Small molecules in the hippocampus of sedentary adult female F344 rats (negative-mode reversed-phase LC-MS)

Hippocampus was collected from adult female Fischer 344 rats that served as sedentary controls in an endurance treadmill-training study. Instead of running, these rats were placed on a stationary treadmill for short daily sessions over the same eight weeks as the trained animals. The powdered tissue was profiled by untargeted reversed-phase liquid chromatography–mass spectrometry in negative ion mode, which favours acidic metabolites such as fatty acids, organic acids and nucleotides.

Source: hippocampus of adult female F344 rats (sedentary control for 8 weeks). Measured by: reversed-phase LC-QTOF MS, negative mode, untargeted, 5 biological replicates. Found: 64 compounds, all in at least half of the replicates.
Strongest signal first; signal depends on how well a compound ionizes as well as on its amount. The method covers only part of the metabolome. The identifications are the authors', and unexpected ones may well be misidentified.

* AMP
* FA 20:4
* FA 18:1
* FA 22:6
* FA 18:0
* FA 16:0
* FA 22:4
* Taurine
* FA 20:3
* FA 16:1
* FA 20:1
* FA 22:5
* Citric acid
* FA 20:2
* Malic acid
* Glutamic acid
* FA 14:0
* FA 17:0
* Sphingosine 1-phosphate
* Phenylalanine
* EPA
* Tryptophan
* Succinic acid
* Taurocholic acid
* Lactic acid
* Glutamine
* FA 18:3
* FA 19:1
* Aspartic acid
* Tyrosine
* FA 22:3
* Uric acid
* Tauro-alpha-muricholic acid or Tauro-beta-muricholic acid
* FA 20:0
* 3-Hydroxybutyric acid
* Tauromuricholic acid
* Xanthosine
* FA 14:1
* Histidine
* Serine
* Hydroxyphenyllactic acid
* FA 14:0;O
* Tauro-alpha-muricholic acid
* N-Methylaspartic acid
* FA 24:1
* 2-Hydroxybutyric acid
* N-Acetylleucine
* gamma-Glutamylleucine
* alpha-Muricholic acid
* omega-Muricholic acid
* beta-Muricholic acid
* Cholic acid
* cis-Aconitic acid
* Indoleacrylic acid
* FA 14:2
* N-Acetylphenylalanine
* FA 18:4
* Threonine
* Hippuric acid
* FA 8:0;O
* gamma-Glutamylisoleucine
* Kynurenic acid
* Hydroxyindoleacetic acid
* 4-Methyl-2-oxopentanoic acid

AMP leads the list, followed by arachidonic acid (FA 20:4), oleic, docosahexaenoic (FA 22:6) and stearic acids, the fatty acids typical of brain membrane phospholipids. Free arachidonic acid and AMP both rise within minutes of brain ischemia through phospholipase activity and ATP breakdown, so their levels partly reflect how fast the tissue was frozen. Taurine-conjugated and free muricholic acids appear only at trace levels and most likely come from blood in the tissue.